# LEM protein 2 (lem-2) in Caenorhabditis elegans

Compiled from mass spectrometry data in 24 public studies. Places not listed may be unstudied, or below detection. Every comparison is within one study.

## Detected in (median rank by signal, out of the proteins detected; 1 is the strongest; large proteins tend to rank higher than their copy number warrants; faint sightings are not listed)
* whole animal [#1200 of 4700 (4 studies, 340 to 2800)]
* L4 larva [#1300 of 6000 (1 study)]
* whole organism [#1100 of 3800 (7 studies, 320 to 3300)]
* whole body [#1600 of 5200 (6 studies, 1200 to 2500)]
* gonad [#1300 of 2500 (1 study)]
* young adult [#2200 of 5200 (2 studies, 1400 to 3000)]
* gravid adult [#2000 of 3400 (1 study)]

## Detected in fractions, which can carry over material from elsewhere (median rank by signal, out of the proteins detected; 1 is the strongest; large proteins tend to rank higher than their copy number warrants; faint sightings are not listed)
* L4 larva, mitochondria [#1600 of 5900 (1 study)]

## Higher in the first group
* single whole adult Caenorhabditis elegans worms; adult day 10 vs adult day 5: 1.5x (n=10)
* insoluble protein aggregates from Caenorhabditis elegans; day 6 vs day 0, wild type: 3.4x (n=3)
* whole adult Caenorhabditis elegans worms fed E. coli HT115; adult day 12 vs adult day 2, both control RNAi: 2.3x (n=5)

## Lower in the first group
* insoluble fraction of lysate from non-synchronized hsp-17 deletion Caenorhabditis elegans heated at 37 °C; added Sip1 vs no added chaperone: 1.9x (n=4)

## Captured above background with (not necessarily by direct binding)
* anti-FLAG immunoprecipitates from extracts of young adult Caenorhabditis elegans; TEBP-1::3xFLAG IP vs untagged N2 IP: quantified only in FLAG-tagged (n=4, technical repeats)